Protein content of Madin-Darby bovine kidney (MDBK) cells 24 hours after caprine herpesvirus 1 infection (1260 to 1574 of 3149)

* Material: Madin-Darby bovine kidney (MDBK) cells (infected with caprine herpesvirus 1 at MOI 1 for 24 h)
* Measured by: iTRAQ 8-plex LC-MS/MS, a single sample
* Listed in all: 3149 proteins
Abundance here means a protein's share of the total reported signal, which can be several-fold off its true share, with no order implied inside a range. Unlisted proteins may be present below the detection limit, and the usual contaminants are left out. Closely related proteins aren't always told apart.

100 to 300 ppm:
symbol	protein_name
A6QQF5	Quinone oxidoreductase-like protein 2
ABCD3	ABCD3 protein
ABR	Active breakpoint cluster region-related protein
ACACA	Acetyl-CoA carboxylase 1
ACBD3	Acyl-CoA binding domain containing 3
ACOT7	Acyl-CoA thioesterase 7
ACP1	ACP1 protein
ADAM10	Disintegrin and metalloproteinase domain-containing protein 10
AHSA1	AHA1, activator of heat shock 90kDa protein ATPase homolog 1 (Yeast)
AIP	Peptidylprolyl isomerase
AK4	Adenylate kinase 4, mitochondrial
AP1B1	AP complex subunit beta
AP2A2	AP-2 complex subunit alpha-2
AP3B1	AP-3 complex subunit beta-1
AP3D1	AP-3 complex subunit delta-1
ARFGEF1	Brefeldin A-inhibited guanine nucleotide-exchange protein 1
ARFIP1	ARFIP1 protein
ARL3	ADP-ribosylation factor-like protein 3
ARPC3	Actin-related protein 2/3 complex subunit 3
ATP13A1	Cation-transporting ATPase
ATP6V1B2	V-type proton ATPase subunit B, brain isoform
ATP6V1F	V-type proton ATPase subunit F
ATXN2	Ataxin 2
B3GAT3	Galactosylgalactosylxylosylprotein 3-beta-glucuronosyltransferase
BAG2	BAG family molecular chaperone regulator 2
BAX	Apoptosis regulator BAX
BAZ1B	Bromodomain adjacent to zinc finger domain 1B
BCAR1	BCAR1 protein
BID	BH3 interacting domain death agonist
BIRC6	Baculoviral IAP repeat containing 6
BRD4	Bromodomain containing 4
BTBD11	BTB domain containing 11
BTF3L4	Transcription factor BTF3
C3H1orf123	Chromosome 1 open reading frame 123
CARNMT1	Carnosine N-methyltransferase 1
CBX5	Chromobox 5
CC2D1A	CC2D1A protein
CCDC6	Coiled-coil domain containing 6
CCDC86	Coiled-coil domain-containing protein 86
CD3EAP	CD3e molecule associated protein
CD44	CD44 antigen
CDC37	Hsp90 co-chaperone Cdc37
CDC42BPB	CDC42 binding protein kinase beta
CDK11B	Uncharacterized protein
CDK2	Cyclin-dependent kinase 2
CDV3	Uncharacterized protein
CEP170	Centrosomal protein 170
CHAF1B	Chromatin assembly factor 1 subunit B
CHMP2B	Charged multivesicular body protein 2b
CISD2	CDGSH iron-sulfur domain-containing protein 2
CLASP2	Cytoplasmic linker associated protein 2
CLIC4	Chloride intracellular channel protein 4
CLIP2	CAP-Gly domain containing linker protein 2
CMPK1	UMP-CMP kinase
CMTR1	Cap-specific mRNA (nucleoside-2'-O-)-methyltransferase 1
COPE	Coatomer subunit epsilon
COX7A2L	Cytochrome c oxidase subunit 7A2-like, mitochondrial
CPNE1	Copine-1
CPSF2	Cleavage and polyadenylation specificity factor subunit 2
CRTAP	Cartilage associated protein
CSTF3	Cleavage stimulation factor subunit 3
CWC15	Spliceosome-associated protein CWC15 homolog
CYP20A1	Cytochrome P450 20A1
CYP51A1	Lanosterol 14-alpha demethylase
DBNL	Drebrin-like protein
DDX47	Probable ATP-dependent RNA helicase DDX47
DDX56	Probable ATP-dependent RNA helicase DDX56
DDX6	DEAD-box helicase 6
DERA	Deoxyribose-phosphate aldolase
DHFR	Dihydrofolate reductase
DIABLO	Diablo IAP-binding mitochondrial protein
DNAJC11	DnaJ homolog subfamily C member 11
DPP9	Dipeptidyl peptidase 9
DSG2	Desmoglein 2
DTYMK	DTYMK protein
EBNA1BP2	EBNA1 binding protein 2
EHD3	EH domain containing 3
EIF2B1	Translation initiation factor eIF2B subunit alpha
EIF3J	Eukaryotic translation initiation factor 3 subunit J
EIF5	Eukaryotic translation initiation factor 5
ELAVL2	ELAV-like protein
EMG1	Uncharacterized protein
ENSA	Alpha-endosulfine
ETFA	Electron transfer flavoprotein subunit alpha, mitochondrial
EWSR1	EWS RNA binding protein 1
EXOSC10	Exosome component 10
FADD	FAS-associated death domain protein
FAH	Fumarylacetoacetase
FAM207A	Chromosome 21 open reading frame 70 ortholog
FKBP3	Peptidyl-prolyl cis-trans isomerase FKBP3
FUBP3	FUBP3 protein
G3N1N7	Uncharacterized protein
GALE	UDP-glucose 4-epimerase
GAPVD1	GTPase-activating protein and VPS9 domain-containing protein 1
GEMIN5	Gem nuclear organelle associated protein 5
GET3	ATPase GET3
GMFB	Glia maturation factor beta
GNL2	Nucleolar GTP-binding protein 2
GNPDA1	Glucosamine-6-phosphate isomerase
GOLGA5	GOLGA5 protein
GOLGB1	Golgin B1
GOLM1	Golgi membrane protein 1
GSR	Glutathione-disulfide reductase
GTPBP1	GTPBP1 protein
H1-2	Histone H1.2
HACD3	Very-long-chain (3R)-3-hydroxyacyl-CoA dehydratase 3
HDDC2	5'-deoxynucleotidase HDDC2
HDGF2	HDGF2 protein
HEATR3	HEAT repeat containing 3
HINT2	Adenosine 5'-monophosphoramidase HINT2
HM13	Histocompatibility minor 13
HMGB3	HMGB3 transcript variant 1/2
HNRNPDL	Heterogeneous nuclear ribonucleoprotein D like
IARS2	Isoleucyl-tRNA synthetase 2, mitochondrial
IDI1	Isopentenyl-diphosphate Delta-isomerase 1
IGF2BP2	Insulin like growth factor 2 mRNA binding protein 2
IQGAP2	IQ motif containing GTPase activating protein 2
IQGAP3	IQ motif containing GTPase activating protein 3
IST1	IST1 homolog
IVD	Isovaleryl-CoA dehydrogenase, mitochondrial
JUN	Transcription factor Jun
JUNB	Transcription factor JunB
KIF1B	Kinesin family member 1B
KLC2	Kinesin light chain 2
LGALS3BP	Galectin-3-binding protein
LIG3	DNA ligase
LOC784070	LOC784070 protein
LRP1	LDL receptor related protein 1
LRRC40	Leucine rich repeat containing 40
LRRC47	LRRC47 protein
LSM14A	Protein LSM14 homolog A
LSM6	LSM6 homolog, U6 small nuclear RNA and mRNA degradation associated
LSS	Terpene cyclase/mutase family member
LTV1	Protein LTV1 homolog
LUC7L	LUC7 like
MAGOHB	Protein mago nashi homolog 2
MAP2K3	MAP2K3 protein
MAPK1	Mitogen-activated protein kinase 1
MBD3	MBD3 protein
MESD	LRP chaperone MESD
MGC152360	Dolichyl-diphosphooligosaccharide--protein glycosyltransferase subunit 1
MIA3	Transport and Golgi organization protein 1 homolog
MIPEP	Mitochondrial intermediate peptidase
MIX23	Protein MIX23
MRE11	MRE11 homolog, double strand break repair nuclease
MRPL19	39S ribosomal protein L19, mitochondrial
MRPL21	39S ribosomal protein L21, mitochondrial
MRPL3	Large ribosomal subunit protein uL3m
MRPL38	Large ribosomal subunit protein mL38
MRPL9	Large ribosomal subunit protein bL9m
MRPS23	28S ribosomal protein S23, mitochondrial
MRPS6	Small ribosomal subunit protein bS6m
MSRA	Mitochondrial peptide methionine sulfoxide reductase
MTX2	MTX2 protein
MYO1E	Myosin IE
NCAPG	NCAPG protein
NCSTN	Nicastrin
NDUFA6	NADH dehydrogenase [ubiquinone] 1 alpha subcomplex subunit 6
NDUFA8	NADH dehydrogenase [ubiquinone] 1 alpha subcomplex subunit 8
NDUFA9	NADH dehydrogenase [ubiquinone] 1 alpha subcomplex subunit 9, mitochondrial
NDUFB5	NADH dehydrogenase [ubiquinone] 1 beta subcomplex subunit 5, mitochondrial
NDUFS2	NADH dehydrogenase [ubiquinone] iron-sulfur protein 2, mitochondrial
NEDD8	Ubiquitin-like protein NEDD8
NELFB	Negative elongation factor complex member B
NFKB1	NFKB1 protein
NHLRC2	NHL repeat-containing protein 2
NMT1	Glycylpeptide N-tetradecanoyltransferase 1
NOC3L	NOC3L protein
NOP58	NOP58 protein
NT5C2	Cytosolic purine 5'-nucleotidase
NUCKS1	Nuclear ubiquitous casein and cyclin-dependent kinase substrate 1
NUDCD1	NudC domain containing 1
NUP153	Nuclear pore complex protein Nup153
NUP58	NUPL1 protein
OSBPL3	Oxysterol-binding protein
OSTF1	Osteoclast-stimulating factor 1
OXCT1	Succinyl-CoA:3-ketoacid-coenzyme A transferase
p97bcnt2	Bucentaur-2
PAPSS1	3'-phosphoadenosine 5'-phosphosulfate synthase 1
PCMT1	Protein-L-isoaspartate O-methyltransferase
PDCD11	Protein RRP5 homolog
PDCD6	PDCD6 protein
PEF1	PEF1 protein
PELP1	Proline, glutamate and leucine rich protein 1
PEPD	Peptidase D
PFDN2	Prefoldin subunit 2
PFDN5	Prefoldin subunit 5
PLD3	5'-3' exonuclease PLD3
PLGRKT	Chromosome 9 open reading frame 46 ortholog
PLOD3	Procollagen-lysine,2-oxoglutarate 5-dioxygenase 3
PMM2	Phosphomannomutase 2
PMPCB	Mitochondrial-processing peptidase subunit beta
POLDIP3	DNA polymerase delta interacting protein 3
POLR1A	DNA-directed RNA polymerase subunit
POLR1E	Polymerase (RNA) I polypeptide E, 53kDa
POLR2C	DNA-directed RNA polymerase II subunit RPB3
POR	NADPH--cytochrome P450 reductase
PPA1	Inorganic pyrophosphatase
PPAN	Uncharacterized protein
PPP1CC	Serine/threonine-protein phosphatase PP1-gamma catalytic subunit
PPP6R3	Protein phosphatase 6 regulatory subunit 3
PRKAR1A	cAMP-dependent protein kinase type I-alpha regulatory subunit
PRKAR2A	cAMP-dependent protein kinase type II-alpha regulatory subunit
PRKDC	Protein kinase, DNA-activated, catalytic polypeptide
PRORSD1	Prolyl-tRNA synthetase associated domain-containing protein 1
PSMB5	Proteasome subunit beta type-5
PSMB8	Proteasome subunit beta type-8
PSMD12	26S proteasome non-ATPase regulatory subunit 12
PSMD9	26S proteasome non-ATPase regulatory subunit 9
PSMG2	Proteasome assembly chaperone 2
PTGR2	Prostaglandin reductase 2
PTK2	Protein tyrosine kinase 2
PTPA	Serine/threonine-protein phosphatase 2A activator
PWP1	Periodic tryptophan protein 1 homolog
PYCR1	Pyrroline-5-carboxylate reductase 1, mitochondrial
RAB5C	Ras-related protein Rab-5C
RAD21	Double-strand-break repair protein rad21 homolog
RAP1B	Ras-related protein Rap-1b
RBM22	Pre-mRNA-splicing factor RBM22
RBM26	RNA binding motif protein 26
RBM6	RNA binding motif protein 6
RBM8A	RNA-binding protein 8A
RENBP	N-acylglucosamine 2-epimerase
RFC3	Replication factor C subunit 3
RHOA	Transforming protein RhoA
RHOG	Ras homolog family member G
RIOX1	Ribosomal oxygenase 1
RNASEH2B	Ribonuclease H2 subunit B
RPAP3	RNA polymerase II associated protein 3
RPIA	Ribose-5-phosphate isomerase
RPS26	40S ribosomal protein S26
RPS5	Small ribosomal subunit protein uS7
RRM2	Ribonucleotide reductase regulatory subunit M2
RRP9	RRP9 protein
RTCA	RNA 3'-terminal phosphate cyclase
RTF1	RTF1 homolog, Paf1/RNA polymerase II complex component
S100A13	Protein S100-A13
SAFB2	Scaffold attachment factor B2
SAMHD1	Deoxynucleoside triphosphate triphosphohydrolase SAMHD1
SDAD1	Protein SDA1 homolog
SEC11A	Signal peptidase complex catalytic subunit SEC11A
SEC13	Protein SEC13 homolog
SERF2	Uncharacterized protein
SF1	Splicing factor 1
SH3GL1	Endophilin-A2
SH3GLB2	Endophilin-B2
SKP1	S-phase kinase-associated protein 1
SLC12A4	Solute carrier family 12 member 4
SLC16A1	Monocarboxylate transporter 1
SLC25A4	ADP/ATP translocase 1
SLC4A1AP	Uncharacterized protein
SMARCA4	SWI/SNF-related matrix-associated actin-dependent regulator of chromatin subfamily A member 4
SMARCC1	SWI/SNF related, matrix associated, actin dependent regulator of chromatin subfamily c member 1
SMCHD1	Structural maintenance of chromosomes flexible hinge domain containing 1
SNRPB2	Small nuclear ribonucleoprotein polypeptide B2
SNX27	Sorting nexin-27
SNX3	Sorting nexin-3
SOD2	Superoxide dismutase [Mn], mitochondrial
SPAG9	Sperm associated antigen 9
SPCS3	Signal peptidase complex subunit 3
SQLE	Squalene epoxidase
SRSF11	Serine and arginine rich splicing factor 11
SRSF9	SFRS9 protein
STT3B	STT3B protein
STX12	STX12 protein
SULT1A1	Sulfotransferase 1A1
TAGLN	Transgelin
TAPBP	TAP binding protein
TBC1D15	TBC1 domain family member 15
THOC3	THO complex subunit 3
THYN1	Thymocyte nuclear protein 1
TIPRL	TIP41, TOR signaling pathway regulator-like (S. cerevisiae)
TM9SF2	Transmembrane 9 superfamily member
TM9SF4	Transmembrane 9 superfamily member 4
TMED10	Transmembrane emp24 domain-containing protein 10
TMEM109	Transmembrane protein 109
TMEM263	Transmembrane protein 263
TMOD3	Tropomodulin 3 (Ubiquitous)
TNKS1BP1	Tankyrase 1 binding protein 1
TNPO3	TNPO3 protein
TOLLIP	Toll-interacting protein
Tom40A	Translocase of outer mitochondrial membrane 40A
TOP2B	DNA topoisomerase 2
TRANK1	Tetratricopeptide repeat and ankyrin repeat containing 1
TRNT1	tRNA nucleotidyl transferase 1
TSN	Translin
TSTA3	Tissue specific transplantation antigen P35B
TUBG1	Tubulin gamma-1 chain
TXLNA	Taxilin alpha
TXNDC12	Thioredoxin domain-containing protein 12
TXNDC9	Thioredoxin domain-containing protein 9
UACA	Uveal autoantigen with coiled-coil domains and ankyrin repeats protein
UBAP2	Ubiquitin associated protein 2
UBE2I	SUMO-conjugating enzyme UBC9
UBE2V2	Ubiquitin-conjugating enzyme E2 variant 2
UFM1	Ubiquitin-fold modifier 1
URB1	Nucleolar pre-ribosomal-associated protein 1
USP24	Ubiquitin specific peptidase 24
USP47	Ubiquitin specific peptidase 47
UTP4	UTP4, small subunit processome component
VGF	Neurosecretory protein VGF
WAPL	WAPL cohesin release factor
WASF2	Actin-binding protein WASF2
WASHC5	WASH complex subunit 5
WBP11	WW domain-binding protein 11
WDR12	Ribosome biogenesis protein WDR12
YES1	Tyrosine-protein kinase
YKT6	Synaptobrevin homolog YKT6
YTHDF3	YTH N6-methyladenosine RNA binding protein 3
YY1	YY1 protein
ZBTB8OS	Protein archease
ZC3HAV1	Zinc finger CCCH-type containing, antiviral 1
ZNF259	Zinc finger protein ZPR1
ZNF326	DBIRD complex subunit ZNF326
ZNF638	Zinc finger protein 638